== Zinc finger BED domain-containing protein 5 (ZBED5) in Homo sapiens ==

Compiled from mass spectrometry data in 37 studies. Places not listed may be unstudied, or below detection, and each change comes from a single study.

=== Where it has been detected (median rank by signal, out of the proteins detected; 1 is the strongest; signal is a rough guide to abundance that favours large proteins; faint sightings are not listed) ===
* colon cancer cells  rank 830 of 6100 (1 study)
* 2-cell embryo  rank 1400 of 6100 (1 study)
* germinal vesicle oocytes  rank 1600 of 6000 (1 study)
* Panc-1 cells  rank 2500 of 5600 (2 studies, 1100 to 3900)
* iPSC-derived cardiomyocytes  rank 3000 of 6000 (1 study)
* D283 Med cells  rank 4300 of 9600 (1 study)
* embryoid bodies  rank 4100 of 7200 (1 study)
* heart left ventricle  rank 3600 of 5500 (1 study)
* MAST109 cells  rank 4800 of 8700 (1 study)
* induced pluripotent stem cells  rank 4500 of 7700 (2 studies, 3500 to 5500)
* U2OS cells  rank 4900 of 8700 (1 study)
* BT-20 cells  rank 4800 of 8100 (1 study)
* HT-1080 cells  rank 5000 of 8900 (1 study)
* SW620 cells  rank 4500 of 6500 (1 study)
* Mast97 cells  rank 5200 of 8700 (1 study)
* HT-29 cells  rank 4700 of 6800 (1 study)
* T-ALL cells  rank 4900 of 7500 (1 study)
* KCNR cells  rank 5400 of 8700 (1 study)
* iPSC-derived neuronal cells  rank 5300 of 7600 (1 study)
* SH-SY5Y cells  rank 5800 of 9400 (3 studies, 5400 to 6300)
* NCI-H660 cells  rank 6000 of 9500 (1 study)
* NCI-H929 cells  rank 5900 of 8500 (1 study)
* HEK293 cells  rank 6800 of 11000 (1 study)
* LS180 cells  rank 7400 of 11000 (1 study)
* HCT116 cells  rank 7500 of 11000 (1 study)

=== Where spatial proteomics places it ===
* mitochondrion  NCI-H1568 cells

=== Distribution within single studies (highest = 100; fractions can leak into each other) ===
* BT-20 cells 100, SUM149PT cells 77, CAL-51 cells 70, T47D cells 69, down to HCC38 cells 53
* SUM185PE cells 100, MDA-MB-468 cells 82, MDA-MB-231 cells 69, HCC1599 cells 69, down to BT-549 cells 42
* fractions of neural stem cells: nucleus 100, whole 46, cytosol 34

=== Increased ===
* chronic heat stress 39 °C for 1 day vs 37 °C, wild type [human HEK293T cells]: 2.2x (n=3)
* chronic heat stress 39 °C for 4 days vs 37 °C, wild type [human HEK293T cells]: 1.6x (n=3)
* iPSC 201B7 vs parental dermal fibroblasts [human induced pluripotent stem cells 201B7 vs human dermal fibroblasts HDF1388 in culture]: 1.6x (n=3)
* large cell neuroendocrine carcinoma vs adenocarcinoma [early-stage non-small cell lung cancer tumours]: 2x (n=10)
* differentiation for 10 days vs undifferentiated, wild type [human SH-SY5Y neuroblastoma cells]: 1.8x (n=3)

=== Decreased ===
* embryoid body differentiation vs undifferentiated stem cells [embryoid bodies differentiated from human HS980 embryonic stem cells vs human HS980 embryonic stem cells]: 1.5x (n=3)
* DAP5 shRNA knockdown vs non-targeting shRNA [human H9 embryonic stem cells grown on Matrigel after passage on mouse feeder fibroblasts]: 1.7x (n=4)
* day 17 of differentiation vs day 0 [human induced pluripotent stem cells differentiated into keratinocytes in culture]: 1.8x (n=5)
* day 21 of neuronal differentiation vs undifferentiated iPSCs [human KOLF2.1J iPSCs differentiated into neurons in culture]: 1.8x (n=5)
* day 28 of neuronal differentiation vs undifferentiated iPSCs [human KOLF2.1J iPSCs differentiated into neurons in culture]: 2.6x (n=5)
* day 4 of differentiation vs day 0 iPSCs [human Ff-I01 iPSCs differentiated into hepatocyte-like cells in 2D culture]: 1.8x (n=2)
* day 13 of differentiation vs day 0 iPSCs [human Ff-I01 iPSCs differentiated into hepatocyte-like cells in 2D culture]: 3.6x (n=3)
* day 17 of differentiation vs day 0 iPSCs [human Ff-I01 iPSCs differentiated into hepatocyte-like cells in 2D culture]: 6.9x (n=2)
* day 21 of differentiation vs day 0 iPSCs [human Ff-I01 iPSCs differentiated into hepatocyte-like cells in 2D culture]: 5.2x (n=3)
* IFN-γ (24 h) vs no IFN-γ, both with PTP4A1 siRNA [human NCI-H1944 lung adenocarcinoma cells]: 1.3x (n=3)
* PRLX-93936 (500 nM, 6 h) vs DMSO [human PANC-1 pancreatic cancer cells]: 1.7x (n=2)
* PRLX-93936 (500 nM, 10 h) vs DMSO [human PANC-1 pancreatic cancer cells]: 2.4x (n=3)
* RMC-7977 (168 h) vs DMSO [human PANC-1 pancreatic cancer cells]: 1.8x (n=3)
* compound T (48 h) vs DMSO [human PC3 cells]: 2.6x (n=3)

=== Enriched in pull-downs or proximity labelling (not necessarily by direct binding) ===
* MAFG miniTurbo pull-down (DMSO) vs NLS-miniTurbo control [streptavidin pull-downs of biotinylated proteins from human HEK293T cells expressing miniTurbo fusions]: quantified only in MAFG DMSO (n=2)
* TurboID-TRIM52 pull-down vs TurboID-EGFP pull-down, both with epoxomicin [streptavidin pull-downs of biotinylated proteins from human RKO cells expressing TurboID-TRIM52 vs streptavidin pull-downs of biotinylated proteins from human RKO cells expressing TurboID-EGFP]: 29x (n=3)

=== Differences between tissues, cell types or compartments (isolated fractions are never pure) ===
* nucleus vs whole cell input [human neural stem cells]: 2.2x higher (n=4)
* nucleus vs cytosol [human neural stem cells]: 3x higher (n=4)